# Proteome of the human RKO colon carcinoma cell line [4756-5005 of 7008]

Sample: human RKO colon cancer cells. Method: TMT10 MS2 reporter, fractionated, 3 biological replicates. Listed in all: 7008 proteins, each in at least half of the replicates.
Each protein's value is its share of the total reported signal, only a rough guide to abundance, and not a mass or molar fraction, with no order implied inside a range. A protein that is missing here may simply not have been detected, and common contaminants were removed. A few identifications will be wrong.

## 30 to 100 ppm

| gene | description |
| --- | --- |
| AAAS | Aladin |
| AAMDC | Mth938 domain-containing protein |
| ABRAXAS2 | BRISC complex subunit Abraxas 2 |
| ADISSP | Adipose-secreted signaling protein |
| ALG11 | GDP-Man:Man(3)GlcNAc(2)-PP-Dol alpha-1,2-mannosyltransferase |
| ALKBH8 | tRNA (carboxymethyluridine(34)-5-O)-methyltransferase ALKBH8 |
| AMBRA1 | Activating molecule in BECN1-regulated autophagy protein 1 |
| ARHGAP12 | Rho GTPase-activating protein 12 |
| ARMCX4 | Armadillo repeat-containing X-linked protein 4 |
| ARRDC1 | Arrestin domain-containing protein 1 |
| ASPM | Abnormal spindle-like microcephaly-associated protein |
| ASPSCR1 | Tether containing UBX domain for GLUT4 |
| ATG2B | Autophagy-related protein 2 homolog B |
| ATG5 | Autophagy protein 5 |
| ATG9A | Autophagy-related protein 9A |
| ATP6V0C | V-type proton ATPase 16 kDa proteolipid subunit c |
| BAZ2B | Bromodomain adjacent to zinc finger domain protein 2B |
| BCOR | BCL-6 corepressor |
| BEND3 | BEN domain-containing protein 3 |
| BHLHE40/BHLHE41 | Class E basic helix-loop-helix protein 40 |
| BIN3 | Bridging integrator 3 |
| BOD1 | Biorientation of chromosomes in cell division protein 1 |
| BRI3BP | BRI3-binding protein |
| BTF3L4 | Transcription factor BTF3 homolog 4 |
| C6orf132 | Uncharacterized protein C6orf132 |
| C6orf89 | Bombesin receptor-activated protein C6orf89 |
| CALB2 | Calretinin |
| CAMK1D | Calcium/calmodulin-dependent protein kinase type 1D |
| CAV1 | Caveolin-1 |
| CCND2 | G1/S-specific cyclin-D2 |
| CCNK | Cyclin-K |
| CD320 | CD320 antigen |
| CDC42EP2 | Cdc42 effector protein 2 |
| CDK5 | Cyclin-dependent kinase 5 |
| CFAP97 | Cilia- and flagella-associated protein 97 |
| CHLSN | Protein cholesin |
| CHM | Rab proteins geranylgeranyltransferase component A 1 |
| CHUK | Inhibitor of nuclear factor kappa-B kinase subunit alpha |
| CKMT1A | Creatine kinase U-type, mitochondrial |
| CNOT6 | CCR4-NOT transcription complex subunit 6 |
| COQ9 | Ubiquinone biosynthesis protein COQ9, mitochondrial |
| COX7B | Cytochrome c oxidase subunit 7B, mitochondrial |
| CRTC3 | CREB-regulated transcription coactivator 3 |
| CSNK1E | Casein kinase I isoform epsilon |
| CXorf38 | Uncharacterized protein CXorf38 |
| CYBC1 | Cytochrome b-245 chaperone 1 |
| DCAF16 | DDB1- and CUL4-associated factor 16 |
| DDB2 | DNA damage-binding protein 2 |
| DDT/DDTL | D-dopachrome decarboxylase |
| DDX12P | Putative ATP-dependent DNA helicase DDX12 |
| DDX59 | Probable ATP-dependent RNA helicase DDX59 |
| DGAT1 | Diacylglycerol O-acyltransferase 1 |
| DHCR7 | 7-dehydrocholesterol reductase |
| DNAJC30 | DnaJ homolog subfamily C member 30, mitochondrial |
| DPH2 | 2-(3-amino-3-carboxypropyl)histidine synthase subunit 2 |
| DPY30 | Protein dpy-30 homolog |
| DROSHA | Ribonuclease 3 |
| DTWD1 | tRNA-uridine aminocarboxypropyltransferase 1 |
| DYNLRB1/DYNLRB2 | Dynein light chain roadblock-type 1 |
| EEF1AKMT4/EEF1AKMT4-ECE2 | EEF1A lysine methyltransferase 4 |
| EID2 | EP300-interacting inhibitor of differentiation 2 |
| ENOSF1 | Mitochondrial enolase superfamily member 1 |
| ETV1/ETV5/ETV4 | ETS translocation variant 1 |
| EXD2 | Exonuclease 3'-5' domain-containing protein 2 |
| EXOSC3 | Exosome complex component RRP40 |
| EYA3 | Protein phosphatase EYA3 |
| F11R | Junctional adhesion molecule A |
| FAM193A | Protein FAM193A |
| FAM83B | Protein FAM83B |
| FARP1 | FERM, ARHGEF and pleckstrin domain-containing protein 1 |
| FN3KRP | Ketosamine-3-kinase |
| FOXP4 | Forkhead box protein P4 |
| FRAS1 | Extracellular matrix organizing protein FRAS1 |
| FRMD8 | FERM domain-containing protein 8 |
| FTH1 | Ferritin heavy chain |
| GALM | Galactose mutarotase |
| GDAP2 | Ganglioside-induced differentiation-associated protein 2 |
| GDF15 | Growth/differentiation factor 15 |
| GID8 | Glucose-induced degradation protein 8 homolog |
| GNG5 | Guanine nucleotide-binding protein G(I)/G(S)/G(O) subunit gamma-5 |
| GPX4 | Phospholipid hydroperoxide glutathione peroxidase GPX4 |
| GSTM4 | Glutathione S-transferase Mu 4 |
| GTF2H2C/GTF2H2 | General transcription factor IIH subunit 2-like protein |
| GTF3C2 | General transcription factor 3C polypeptide 2 |
| GTF3C6 | General transcription factor 3C polypeptide 6 |
| GUF1 | Translation factor GUF1, mitochondrial |
| HEATR6 | HEAT repeat-containing protein 6 |
| HERC1 | Probable E3 ubiquitin-protein ligase HERC1 |
| HMG20B | SWI/SNF-related matrix-associated actin-dependent regulator of chromatin subfamily E member 1-related |
| HS2ST1 | Heparan sulfate 2-O-sulfotransferase 1 |
| IL32 | Interleukin-32 |
| ING5 | Inhibitor of growth protein 5 |
| INPP5A | Inositol polyphosphate-5-phosphatase A |
| IRAK4 | Interleukin-1 receptor-associated kinase 4 |
| IRF2BP2 | Interferon regulatory factor 2-binding protein 2 |
| ITPKC | Inositol-trisphosphate 3-kinase C |
| JADE3 | Protein Jade-3 |
| KIAA0753 | Protein moonraker |
| KIAA1217 | Sickle tail protein homolog |
| KIF5A | Kinesin heavy chain isoform 5A |
| KIFAP3 | Kinesin-associated protein 3 |
| KLC3 | Kinesin light chain 3 |
| KLHL12 | Kelch-like protein 12 |
| LDAH | Lipid droplet-associated hydrolase |
| LGMN | Legumain |
| LIMD1 | LIM domain-containing protein 1 |
| LMBRD2 | G-protein coupled receptor-associated protein LMBRD2 |
| LYRM2 | LYR motif-containing protein 2 |
| MAGI3 | Membrane-associated guanylate kinase, WW and PDZ domain-containing protein 3 |
| MALSU1 | Mitochondrial assembly of ribosomal large subunit protein 1 |
| MAPK8 | Mitogen-activated protein kinase 8 |
| MAU2 | MAU2 chromatid cohesion factor homolog |
| MCUB | Calcium uniporter regulatory subunit MCUb, mitochondrial |
| MCUR1 | Mitochondrial calcium uniporter regulator 1 |
| MEAF6 | Chromatin modification-related protein MEAF6 |
| MEAK7 | MTOR-associated protein MEAK7 |
| MED15 | Mediator of RNA polymerase II transcription subunit 15 |
| MED31 | Mediator of RNA polymerase II transcription subunit 31 |
| METTL1 | tRNA (guanine-N(7)-)-methyltransferase |
| MGAT4B | Alpha-1,3-mannosyl-glycoprotein 4-beta-N-acetylglucosaminyltransferase B |
| MLYCD | Malonyl-CoA decarboxylase, mitochondrial |
| MOCS3 | Adenylyltransferase and sulfurtransferase MOCS3 |
| MORC2 | ATPase MORC2 |
| MORF4L1 | Mortality factor 4-like protein 1 |
| MRGBP | MRG/MORF4L-binding protein |
| MRM1 | rRNA methyltransferase 1, mitochondrial |
| MRPL18 | Large ribosomal subunit protein uL18m |
| MRPL20 | Large ribosomal subunit protein bL20m |
| MRPL23 | Large ribosomal subunit protein uL23m |
| MRPL52 | Large ribosomal subunit protein mL52 |
| MRPL9 | Large ribosomal subunit protein bL9m |
| MSH3 | DNA mismatch repair protein Msh3 |
| NADK2 | NAD kinase 2, mitochondrial |
| NCOA3 | Nuclear receptor coactivator 3 |
| NDUFA6 | NADH dehydrogenase [ubiquinone] 1 alpha subcomplex subunit 6 |
| NDUFS5 | NADH dehydrogenase [ubiquinone] iron-sulfur protein 5 |
| NFKBIE | NF-kappa-B inhibitor epsilon |
| NFYC | Nuclear transcription factor Y subunit gamma |
| NKAP | NF-kappa-B-activating protein |
| NOCT | Nocturnin |
| NOVA2 | RNA-binding protein Nova-2 |
| NPC1 | NPC intracellular cholesterol transporter 1 |
| NPM3 | Nucleoplasmin-3 |
| NRBP1 | Nuclear receptor-binding protein |
| NSL1 | Kinetochore-associated protein NSL1 homolog |
| NUDT11 | Diphosphoinositol polyphosphate phosphohydrolase 3-beta |
| NUDT16 | U8 snoRNA-decapping enzyme |
| OCLN | Occludin |
| OXSM | 3-oxoacyl-[acyl-carrier-protein] synthase, mitochondrial |
| PAWR | PRKC apoptosis WT1 regulator protein |
| PCYOX1 | Prenylcysteine oxidase 1 |
| PDE6D | Retinal rod rhodopsin-sensitive cGMP 3',5'-cyclic phosphodiesterase subunit delta |
| PFDN4 | Prefoldin subunit 4 |
| PFN2 | Profilin |
| PHKG2 | Phosphorylase b kinase gamma catalytic chain, liver/testis isoform |
| PIGU | GPI-anchor transamidase component PIGU |
| PIP5K1A | Phosphatidylinositol 4-phosphate 5-kinase type-1 alpha |
| PLA2G4A | Cytosolic phospholipase A2 |
| PLEKHA7 | Pleckstrin homology domain-containing family A member 7 |
| PPP2R2D | Serine/threonine-protein phosphatase 2A 55 kDa regulatory subunit B delta isoform |
| PPP2R3B | Serine/threonine-protein phosphatase 2A regulatory subunit B'' subunit beta |
| PRCP | Lysosomal Pro-X carboxypeptidase |
| PRKACB | cAMP-dependent protein kinase catalytic subunit beta |
| PRKCA | Protein kinase C alpha type |
| PRKCQ | Protein kinase C theta type |
| PRKCZ | Protein kinase C zeta type |
| PRR36 | Proline-rich protein 36 |
| PTPMT1 | Phosphatidylglycerophosphatase and protein-tyrosine phosphatase 1 |
| PTPRK | Receptor-type tyrosine-protein phosphatase kappa |
| PTPRZ1 | Receptor-type tyrosine-protein phosphatase zeta |
| QPCTL | Glutaminyl-peptide cyclotransferase-like protein |
| RABIF | Guanine nucleotide exchange factor MSS4 |
| RAD51 | DNA repair protein RAD51 homolog 1 |
| RALB | Ras-related protein Ral-B |
| RBBP8 | DNA endonuclease RBBP8 |
| RBM15B | Putative RNA-binding protein 15B |
| RDH14 | Retinol dehydrogenase 14 |
| REXO1 | RNA exonuclease 1 homolog |
| RHOT1 | Mitochondrial Rho GTPase 1 |
| RHOT2 | Mitochondrial Rho GTPase 2 |
| RIC8B | Chaperone Ric-8B |
| RIOX1 | Ribosomal oxygenase 1 |
| RLF | Zinc finger protein Rlf |
| RNF123 | E3 ubiquitin-protein ligase RNF123 |
| RNF138 | E3 ubiquitin-protein ligase RNF138 |
| RNF41 | E3 ubiquitin-protein ligase NRDP1 |
| RNF5 | E3 ubiquitin-protein ligase RNF5 |
| ROBO1 | Roundabout homolog 1 |
| RPP25 | Ribonuclease P protein subunit p25 |
| RPS27 | Small ribosomal subunit protein eS27 |
| RPS6KB1 | Ribosomal protein S6 kinase beta-1 |
| SCRN2 | Secernin-2 |
| SDC4 | Syndecan-4 |
| SDHAF2 | Succinate dehydrogenase assembly factor 2, mitochondrial |
| SIPA1L3 | Signal-induced proliferation-associated 1-like protein 3 |
| SIRT2 | NAD-dependent protein deacetylase sirtuin-2 |
| SLC26A6 | Solute carrier family 26 member 6 |
| SLC27A1 | Long-chain fatty acid transport protein 1 |
| SLFN5 | Schlafen family member 5 |
| SMCR8 | Guanine nucleotide exchange protein SMCR8 |
| SMG9 | Nonsense-mediated mRNA decay factor SMG9 |
| SNAPC3 | snRNA-activating protein complex subunit 3 |
| SNRPD1 | Small nuclear ribonucleoprotein Sm D1 |
| SNX27 | Sorting nexin-27 |
| SNX30 | Sorting nexin-30 |
| SNX7 | Sorting nexin-7 |
| SORBS3 | Vinexin |
| SPC25 | Kinetochore protein Spc25 |
| SPG11 | Spatacsin |
| SSH3 | Protein phosphatase Slingshot homolog 3 |
| STARD10 | START domain-containing protein 10 |
| STK17A | Serine/threonine-protein kinase 17A |
| STX6 | Syntaxin-6 |
| SUMF1 | Formylglycine-generating enzyme |
| SYN1 | Synapsin-1 |
| SYVN1 | E3 ubiquitin-protein ligase synoviolin |
| TAF5L | TAF5-like RNA polymerase II p300/CBP-associated factor-associated factor 65 kDa subunit 5L |
| TANK | TRAF family member-associated NF-kappa-B activator |
| TCF12 | Transcription factor 12 |
| TIMM10B | Mitochondrial import inner membrane translocase subunit Tim10 B |
| TIMM29 | Mitochondrial import inner membrane translocase subunit Tim29 |
| TMEM67 | Meckelin |
| TMUB1 | Transmembrane and ubiquitin-like domain-containing protein 1 |
| TNIK | TRAF2 and NCK-interacting protein kinase |
| TNRC18 | Trinucleotide repeat-containing gene 18 protein |
| TOPORS | E3 ubiquitin-protein ligase Topors |
| TRAPPC13 | Trafficking protein particle complex subunit 13 |
| TRIOBP | TRIO and F-actin-binding protein |
| TSR2 | Pre-rRNA-processing protein TSR2 homolog |
| TTC21B | Tetratricopeptide repeat protein 21B |
| TXNL4B | Thioredoxin-like protein 4B |
| TYW3 | tRNA wybutosine-synthesizing protein 3 homolog |
| UBE2G1 | Ubiquitin-conjugating enzyme E2 G1 |
| UFSP2 | Ufm1-specific protease 2 |
| UNC13B | Protein unc-13 homolog B |
| USP20 | Ubiquitin carboxyl-terminal hydrolase 20 |
| VMA21 | Vacuolar ATPase assembly integral membrane protein VMA21 |
| WASF1 | Actin-binding protein WASF1 |
| WDR59 | GATOR2 complex protein WDR59 |
| WDR89 | WD repeat-containing protein 89 |
| WWC2 | Protein WWC2 |
| ZC3HAV1L | Zinc finger CCCH-type antiviral protein 1-like |
| ZCCHC4 | rRNA N(6)-adenosine-methyltransferase ZCCHC4 |
| ZER1 | Protein zer-1 homolog |
| ZFYVE1 | Zinc finger FYVE domain-containing protein 1 |
| ZMYM1 | Zinc finger MYM-type protein 1 |
| ZNF143 | Zinc finger protein 143 |
| ZNF148 | Zinc finger protein 148 |
| ZNF217 | Zinc finger protein 217 |
| ZRSR2/ZRSR2P1 | U2 small nuclear ribonucleoprotein auxiliary factor 35 kDa subunit-related protein 2 |